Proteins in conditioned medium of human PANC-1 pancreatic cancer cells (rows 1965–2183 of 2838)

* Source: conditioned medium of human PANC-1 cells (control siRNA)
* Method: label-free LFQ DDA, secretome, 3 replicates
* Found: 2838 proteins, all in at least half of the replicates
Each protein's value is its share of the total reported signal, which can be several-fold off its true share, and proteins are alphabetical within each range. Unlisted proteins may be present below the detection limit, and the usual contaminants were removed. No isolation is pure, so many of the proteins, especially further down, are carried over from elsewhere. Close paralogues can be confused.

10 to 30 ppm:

| symbol | protein name | usual location |
| --- | --- | --- |
| AAK1 | AP2-associated protein kinase 1 | cell membrane and membrane |
| ABCC1 | Multidrug resistance-associated protein 1 | cell membrane and basolateral cell membrane |
| ALDH16A1 | Aldehyde dehydrogenase family 16 member A1 |  |
| ANKFY1 | Rabankyrin-5 | cytoplasm and endosome membrane |
| ANKMY2 | Ankyrin repeat and MYND domain-containing protein 2 | cell projection and cilium |
| ANXA4 | Annexin A4 | zymogen granule membrane |
| APRT | Adenine phosphoribosyltransferase | cytoplasm |
| AREG | Amphiregulin | membrane |
| ARF4 | ADP-ribosylation factor 4 | Golgi and membrane |
| ASF1A | Histone chaperone ASF1A | nucleus and chromosome |
| ATP2A2 | Sarcoplasmic/endoplasmic reticulum calcium ATPase 2 | endoplasmic reticulum and sarcoplasmic reticulum membrane |
| ATP6V1H | V-type proton ATPase subunit H | cytoplasmic vesicle and clathrin-coated vesicle membrane |
| BCL10 | B-cell lymphoma/leukemia 10 | cytoplasm and perinuclear region |
| BCL2L13 | Bcl-2-like protein 13 | mitochondrion and nucleus |
| BOD1 | Biorientation of chromosomes in cell division protein 1 | cytoplasm and cytoskeleton |
| CACNA2D1 | Voltage-dependent calcium channel subunit alpha-2/delta-1 | membrane and cell membrane |
| CALD1 | Caldesmon | cytoplasm and cytoskeleton |
| CASK | Peripheral plasma membrane protein CASK | nucleus and cytoplasm |
| CASP8 | Caspase-8 | cytoplasm and nucleus |
| CCDC25 | Coiled-coil domain-containing protein 25 | cell membrane and endomembrane system |
| CCN5 | CCN family member 5 | secreted |
| CDC5L | Cell division cycle 5-like protein | nucleus and cytoplasm |
| CDKN2AIPNL | CDKN2AIP N-terminal-like protein |  |
| CEP43 | Centrosomal protein 43 | cytoplasm and cytoskeleton |
| CFAP298 | Cilia- and flagella-associated protein 298 | cytoplasm and cytoskeleton |
| CHERP | Calcium homeostasis endoplasmic reticulum protein | cytoplasm and perinuclear region |
| CHMP3 | Charged multivesicular body protein 3 | cytoplasm and cytosol |
| CHST11 | Carbohydrate sulfotransferase 11 | Golgi |
| CIRBP | Cold-inducible RNA-binding protein | nucleus and nucleoplasm |
| CKS1B | Cyclin-dependent kinases regulatory subunit 1 |  |
| CMC4 | Cx9C motif-containing protein 4 | mitochondrion |
| COA6 | Cytochrome c oxidase assembly factor 6 homolog | mitochondrion |
| COMMD6 | COMM domain-containing protein 6 | nucleus and cytoplasm |
| COMMD9 | COMM domain-containing protein 9 | nucleus and cytoplasmic vesicle |
| COPG2 | Coatomer subunit gamma-2 | cytoplasm and cytosol |
| COPS7A | COP9 signalosome complex subunit 7a | cytoplasm and nucleus |
| CRLF3 | Cytokine receptor-like factor 3 | cytoplasm |
| CSNK2A1/CSNK2A3 | Casein kinase II subunit alpha | nucleus |
| CXCL3 | C-X-C motif chemokine 3 | secreted |
| CYB5A | Cytochrome b5 | endoplasmic reticulum and microsome membrane |
| CYB5B | Cytochrome b5 type B | mitochondrion |
| DCAF1 | DDB1- and CUL4-associated factor 1 | cytoplasm and nucleus |
| DCBLD1 | Discoidin, CUB and LCCL domain-containing protein 1 | membrane |
| DCTN6 | Dynactin subunit 6 | cytoplasm and cytoskeleton |
| DDX39A | ATP-dependent RNA helicase DDX39A | nucleus and cytoplasm |
| DHX36 | ATP-dependent DNA/RNA helicase DHX36 | nucleus and cytoplasm |
| DKC1 | H/ACA ribonucleoprotein complex subunit DKC1 | nucleus and nucleolus |
| DLD | Dihydrolipoyl dehydrogenase, mitochondrial | mitochondrion and nucleus |
| DNAAF10 | Dynein axonemal assembly factor 10 | dynein axonemal particle |
| DNAJC17 | DnaJ homolog subfamily C member 17 | cytoplasm and nucleus |
| ECI1 | Enoyl-CoA delta isomerase 1, mitochondrial | mitochondrion |
| EDC4 | Enhancer of mRNA-decapping protein 4 | cytoplasm and p-body |
| EIF1AD | Probable RNA-binding protein EIF1AD | nucleus |
| EIF2B1 | Translation initiation factor eIF2B subunit alpha | cytoplasm and cytosol |
| EIF4G3 | Eukaryotic translation initiation factor 4 gamma 3 |  |
| ELAC2 | Zinc phosphodiesterase ELAC protein 2 | mitochondrion and nucleus |
| EPHB6 | Ephrin type-B receptor 6 | membrane and secreted |
| EXOSC9 | Exosome complex component RRP45 | cytoplasm and nucleus |
| FADD | FAS-associated death domain protein | cytoplasm |
| FBL | rRNA 2'-O-methyltransferase fibrillarin | nucleus and nucleolus |
| FBXL18 | F-box/LRR-repeat protein 18 |  |
| FIP1L1 | Pre-mRNA 3'-end-processing factor FIP1 | nucleus |
| FKBP14 | Peptidyl-prolyl cis-trans isomerase FKBP14 | endoplasmic reticulum |
| FKBP9 | Peptidyl-prolyl cis-trans isomerase FKBP9 | endoplasmic reticulum |
| FUBP3 | Far upstream element-binding protein 3 | nucleus |
| FUT11 | GDP-fucose protein O-fucosyltransferase 4 | endoplasmic reticulum |
| GALE | UDP-glucose 4-epimerase |  |
| GALK2 | N-acetylgalactosamine kinase |  |
| GET4 | Golgi to ER traffic protein 4 homolog | cytoplasm and cytosol |
| GLMN | Glomulin |  |
| GMPPB | Mannose-1-phosphate guanylyltransferase catalytic subunit beta | cytoplasm |
| GNAS | Guanine nucleotide-binding protein G(s) subunit alpha isoforms short | cell membrane |
| GNB2 | Guanine nucleotide-binding protein G(I)/G(S)/G(T) subunit beta-2 | cytoplasm and perinuclear region |
| GSTM3 | Glutathione S-transferase Mu 3 | cytoplasm |
| GSTT1 | Glutathione S-transferase theta-1 | cytoplasm |
| HIKESHI | Protein Hikeshi | cytoplasm and cytosol |
| HMGN5 | High mobility group nucleosome-binding domain-containing protein 5 | nucleus |
| HMOX1 | Heme oxygenase 1 | endoplasmic reticulum |
| HOOK3 | Protein Hook homolog 3 | cytoplasm and cytoskeleton |
| IARS2 | Isoleucine--tRNA ligase, mitochondrial | mitochondrion |
| ICOSLG | ICOS ligand | cell membrane |
| IFIT2 | Interferon-induced protein with tetratricopeptide repeats 2 | cytoplasm and endoplasmic reticulum |
| IFT27 | Intraflagellar transport protein 27 homolog | cell projection and cilium |
| IGF2BP3 | Insulin-like growth factor 2 mRNA-binding protein 3 | nucleus and cytoplasm |
| IL27RA | Interleukin-27 receptor subunit alpha | membrane |
| INF2 | Inverted formin-2 | cytoplasm and perinuclear region |
| INHBB | Inhibin beta B chain | secreted |
| IRF2BPL | Probable E3 ubiquitin-protein ligase IRF2BPL | nucleus |
| ITGB5 | Integrin beta-5 | cell membrane |
| KRAS | GTPase KRas | cell membrane and endomembrane system |
| LEMD3 | Inner nuclear membrane protein Man1 | nucleus |
| LRPPRC | Leucine-rich PPR motif-containing protein, mitochondrial | mitochondrion and nucleus |
| LYAR | Cell growth-regulating nucleolar protein | nucleus and nucleolus |
| LYPLAL1 | Lysophospholipase-like protein 1 | cytoplasm and cytosol |
| MAP3K20 | Mitogen-activated protein kinase kinase kinase 20 | cytoplasm and nucleus |
| MAPK14 | Mitogen-activated protein kinase 14 | cytoplasm and nucleus |
| MAVS | Mitochondrial antiviral-signaling protein | mitochondrion and peroxisome |
| MCMBP | Mini-chromosome maintenance complex-binding protein | nucleus |
| MCRIP1 | Mapk-regulated corepressor-interacting protein 1 | nucleus and cytoplasm |
| MEGF6 | Multiple epidermal growth factor-like domains protein 6 | secreted |
| MGAT2 | Alpha-1,6-mannosyl-glycoprotein 2-beta-N-acetylglucosaminyltransferase | Golgi |
| MGAT5 | Alpha-1,6-mannosylglycoprotein 6-beta-N-acetylglucosaminyltransferase A | Golgi and secreted |
| MMP1 | Interstitial collagenase | secreted and extracellular space |
| MOCS2 | Molybdopterin synthase catalytic subunit | cytoplasm and cytosol |
| MON2 | Protein MON2 homolog | early endosome membrane |
| MORF4L1 | Mortality factor 4-like protein 1 | nucleus |
| MORF4L2 | Mortality factor 4-like protein 2 | nucleus |
| MRPL12 | Large ribosomal subunit protein bL12m | mitochondrion |
| MUC1 | Mucin-1 | apical cell membrane and secreted |
| MVD | Diphosphomevalonate decarboxylase | cytoplasm |
| NDE1 | Nuclear distribution protein nudE homolog 1 | cytoplasm and cytoskeleton |
| NELFB | Negative elongation factor B | nucleus |
| NEO1 | Neogenin | cell membrane |
| NPTX1 | Neuronal pentraxin-1 | secreted and cytoplasmic vesicle |
| NSF | Vesicle-fusing ATPase | cytoplasm |
| NTN4 | Netrin-4 | secreted and extracellular space |
| NUBP1 | Cytosolic Fe-S cluster assembly factor NUBP1 | cytoplasm and nucleus |
| NUDCD3 | NudC domain-containing protein 3 |  |
| NUP214 | Nuclear pore complex protein Nup214 | nucleus and nuclear pore complex |
| NUP93 | Nuclear pore complex protein Nup93 | nucleus and nuclear pore complex |
| OGFR | Opioid growth factor receptor | cytoplasm and nucleus |
| PAPOLA | Poly(A) polymerase alpha | cytoplasm and nucleus |
| PARVA | Alpha-parvin | cell junction and focal adhesion |
| PCM1 | Pericentriolar material 1 protein | cytoplasm and cytoskeleton |
| PDGFC | Platelet-derived growth factor C | cytoplasm and cytosol |
| PEF1 | Peflin | cytoplasm and endoplasmic reticulum |
| PEX19 | Peroxisomal biogenesis factor 19 | cytoplasm and peroxisome |
| PGGT1B | Geranylgeranyl transferase type-1 subunit beta |  |
| PGM2L1 | Glucose 1,6-bisphosphate synthase | cytoplasm and cytosol |
| PIH1D1 | PIH1 domain-containing protein 1 | nucleus |
| PLAA | Phospholipase A-2-activating protein | nucleus and cytoplasm |
| PLBD1 | Phospholipase B-like 1 | lysosome |
| POLR1C | DNA-directed RNA polymerases I and III subunit RPAC1 | nucleus and nucleolus |
| PPCDC | Phosphopantothenoylcysteine decarboxylase |  |
| PPP1R8 | Nuclear inhibitor of protein phosphatase 1 | nucleus and cytoplasm |
| PPP4R1 | Serine/threonine-protein phosphatase 4 regulatory subunit 1 |  |
| PRKACA | cAMP-dependent protein kinase catalytic subunit alpha | cytoplasm and cell membrane |
| PRRC2A | Protein PRRC2A | cytoplasm and nucleus |
| PSMG2 | Proteasome assembly chaperone 2 | nucleus |
| PTPRM | Receptor-type tyrosine-protein phosphatase mu | cell membrane |
| RAB21 | Ras-related protein Rab-21 | endoplasmic reticulum and Golgi |
| RAB3GAP2 | Rab3 GTPase-activating protein non-catalytic subunit | cytoplasm and endoplasmic reticulum |
| RABEP1 | Rab GTPase-binding effector protein 1 | cytoplasm and early endosome |
| RABEP2 | Rab GTPase-binding effector protein 2 | cytoplasm and early endosome |
| RABGGTB | Geranylgeranyl transferase type-2 subunit beta |  |
| RAD21 | Double-strand-break repair protein rad21 homolog | nucleus and chromosome |
| RALA | Ras-related protein Ral-A | cell membrane and cleavage furrow |
| RBM4/RBM4B | RNA-binding protein 4 | nucleus and nucleolus |
| RIC8A | Chaperone Ric-8A | cytoplasm and cell cortex |
| RIF1 | Telomere-associated protein RIF1 | nucleus and chromosome |
| ROR1 | Inactive tyrosine-protein kinase transmembrane receptor ROR1 | membrane and cell projection |
| RPL13A | Large ribosomal subunit protein uL13 | cytoplasm |
| RPL14 | Large ribosomal subunit protein eL14 | cytoplasm |
| RPS23 | Small ribosomal subunit protein uS12 | cytoplasm and cytosol |
| RPUSD2 | Pseudouridylate synthase RPUSD2 |  |
| SAP18 | Histone deacetylase complex subunit SAP18 | nucleus and cytoplasm |
| SCRN2 | Secernin-2 |  |
| SCYL2 | SCY1-like protein 2 | cytoplasmic vesicle and clathrin-coated vesicle |
| SEC24A | Protein transport protein Sec24A | cytoplasmic vesicle and copii-coated vesicle membrane |
| SEH1L | Nucleoporin SEH1 | chromosome and centromere |
| SFSWAP | Splicing factor, suppressor of white-apricot homolog | nucleus |
| SGTB | Small glutamine-rich tetratricopeptide repeat-containing protein beta |  |
| SH3GLB2 | Endophilin-B2 | cytoplasm |
| SHC1 | SHC-transforming protein 1 | cytoplasm and cell junction |
| SHMT2 | Serine hydroxymethyltransferase, mitochondrial | mitochondrion and cytoplasm |
| SIL1 | Nucleotide exchange factor SIL1 | endoplasmic reticulum |
| SLC16A3 | Monocarboxylate transporter 4 | cell membrane and basolateral cell membrane |
| SLC38A2 | Sodium-coupled neutral amino acid symporter 2 | cell membrane |
| SLC39A6 | Zinc transporter ZIP6 | cell membrane and cell projection |
| SLC7A5 | Large neutral amino acids transporter small subunit 1 | apical cell membrane and cell membrane |
| SLTM | SAFB-like transcription modulator | nucleus |
| SMAP | Small acidic protein |  |
| SMARCA1 | SWI/SNF-related matrix-associated actin-dependent regulator of chromatin subfamily A member 1 | nucleus and chromosome |
| SMPD1 | Sphingomyelin phosphodiesterase | lysosome and lipid droplet |
| SMPDL3A | Cyclic GMP-AMP phosphodiesterase SMPDL3A | secreted |
| SNAPIN | SNARE-associated protein Snapin | membrane and cytoplasm |
| SNRNP40 | U5 small nuclear ribonucleoprotein 40 kDa protein | nucleus |
| SNRPD1 | Small nuclear ribonucleoprotein Sm D1 | cytoplasm and cytosol |
| SON | Protein SON | nucleus |
| SORT1 | Sortilin | Golgi and endosome membrane |
| SOS1 | Son of sevenless homolog 1 |  |
| SRP68 | Signal recognition particle subunit SRP68 | cytoplasm and nucleus |
| SRP72 | Signal recognition particle subunit SRP72 | cytoplasm and endoplasmic reticulum |
| SRPK1 | SRSF protein kinase 1 | cytoplasm and nucleus |
| SRSF11 | Serine/arginine-rich splicing factor 11 | nucleus |
| SSNA1 | Microtubule nucleation factor SSNA1 | nucleus and cytoplasm |
| STOM | Stomatin | cell membrane and cytoplasm |
| STUB1 | E3 ubiquitin-protein ligase CHIP | cytoplasm and nucleus |
| SYMPK | Symplekin | cytoplasm and cytoskeleton |
| TAX1BP3 | Tax1-binding protein 3 | cytoplasm and nucleus |
| TBCD | Tubulin-specific chaperone D | cell junction and tight junction |
| THOC1 | THO complex subunit 1 | nucleus and nucleoplasm |
| THYN1 | Thymocyte nuclear protein 1 | nucleus |
| TNFRSF10B | Tumor necrosis factor receptor superfamily member 10B | membrane |
| TOM1 | Target of Myb1 membrane trafficking protein | cytoplasm and endosome membrane |
| TOM1L1 | TOM1-like protein 1 | Golgi and endosome membrane |
| TRIM25 | E3 ubiquitin/ISG15 ligase TRIM25 | cytoplasm and stress granule |
| TRIP4 | Activating signal cointegrator 1 | nucleus and cytoplasm |
| TRMT1 | tRNA (guanine(26)-N(2))-dimethyltransferase | mitochondrion and nucleus |
| TRMT6 | tRNA (adenine(58)-N(1))-methyltransferase non-catalytic subunit TRM6 | nucleus |
| TSPAN6 | Tetraspanin-6 | membrane |
| TUBB2A | Tubulin beta-2A chain | cytoplasm and cytoskeleton |
| UBAP2 | Ubiquitin-associated protein 2 | nucleus and chromosome |
| UBE2E3 | Ubiquitin-conjugating enzyme E2 E3 | nucleus and cytoplasm |
| UBE2Q1 | Ubiquitin-conjugating enzyme E2 Q1 | nucleus and cell projection |
| UBR7 | Putative E3 ubiquitin-protein ligase UBR7 |  |
| UBXN7 | UBX domain-containing protein 7 | nucleus |
| ULBP3 | UL16-binding protein 3 | cell membrane |
| UPF3B | Regulator of nonsense transcripts 3B | nucleus and cytoplasm |
| UQCRH | Cytochrome b-c1 complex subunit 6, mitochondrial | mitochondrion |
| USP11 | Ubiquitin carboxyl-terminal hydrolase 11 | nucleus and cytoplasm |
| VAMP2 | Vesicle-associated membrane protein 2 | cytoplasmic vesicle and secretory vesicle |
| WASHC2A | WASH complex subunit 2A | early endosome membrane and cell membrane |
| WASHC3 | WASH complex subunit 3 | early endosome |
| WDR26 | WD repeat-containing protein 26 | cytoplasm and nucleus |
| WTAP | Pre-mRNA-splicing regulator WTAP | nucleus and nucleoplasm |
| YLPM1 | YLP motif-containing protein 1 | nucleus |
| ZC3H18 | Zinc finger CCCH domain-containing protein 18 | nucleus |
| ZFR | Zinc finger RNA-binding protein | nucleus and cytoplasm |